Staphylococcus aureus splD Serine protease SplD

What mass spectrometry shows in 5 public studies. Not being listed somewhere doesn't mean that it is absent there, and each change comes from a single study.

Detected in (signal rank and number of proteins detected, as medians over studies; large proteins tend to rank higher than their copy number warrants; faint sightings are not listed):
- cultured cells	rank 880 of 1600 (1 study)

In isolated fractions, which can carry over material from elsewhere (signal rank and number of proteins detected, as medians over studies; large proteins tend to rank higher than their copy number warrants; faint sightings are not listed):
- cultured cells, culture medium	rank 57 of 590 (3 studies, 18 to 68)

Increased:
- 6 h vs 3 h of growth — secreted proteins from Staphylococcus aureus USA300 LAC cultures grown in TSB — 5.5-fold (n=4)
- 16 h vs 3 h of growth — secreted proteins from Staphylococcus aureus USA300 LAC cultures grown in TSB — 3.7-fold (n=4)

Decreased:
- xdrA mutant vs wild type, mid-exponential phase (5 h) — secreted proteins (TCA-precipitated culture supernatant) of Staphylococcus aureus USA300 LAC grown in TSB for 5 h — quantified only in WT 5 h (n=3)
- SS1045B (0.5 uM, 18 h) vs DMSO vehicle — culture supernatant (secretome) of methicillin-resistant Staphylococcus aureus MRSA-1369 grown in chemically defined medium — 2.4-fold (n=3)